# CHLRE_06g282000v5 (starch synthase), Chlamydomonas reinhardtii

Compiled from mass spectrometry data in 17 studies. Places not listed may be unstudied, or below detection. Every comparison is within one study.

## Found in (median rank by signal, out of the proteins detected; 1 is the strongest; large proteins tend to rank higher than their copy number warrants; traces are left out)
cultured cells [#690 of 2700 (16 studies, middle half 400 to 950)]

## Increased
high light for 24 h vs normal light [Chlamydomonas reinhardtii cells grown photoautotrophically in TP medium (strains CC-124, CC-125 and CC-4375 IFT46::YFP)]: 1.6x (n=12)

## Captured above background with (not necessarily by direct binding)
uL5c-HA pull-down vs untagged control, both at 25 °C [anti-HA pull-downs of plastid ribosomes (uL5c-HA) from Chlamydomonas reinhardtii CC-1690 cells vs anti-HA pull-downs from Chlamydomonas reinhardtii CC-1690 cells without HA-tagged protein]: 39x (n=3)
uL5c-HA pull-down vs untagged control, both after 15 min at 40 °C [anti-HA pull-downs of plastid ribosomes (uL5c-HA) from Chlamydomonas reinhardtii CC-1690 cells vs anti-HA pull-downs from Chlamydomonas reinhardtii CC-1690 cells without HA-tagged protein]: 19x (n=3)
uL5c-HA pull-down vs untagged control, both after 180 min at 40 °C [anti-HA pull-downs of plastid ribosomes (uL5c-HA) from Chlamydomonas reinhardtii CC-1690 cells vs anti-HA pull-downs from Chlamydomonas reinhardtii CC-1690 cells without HA-tagged protein]: 100x (n=3)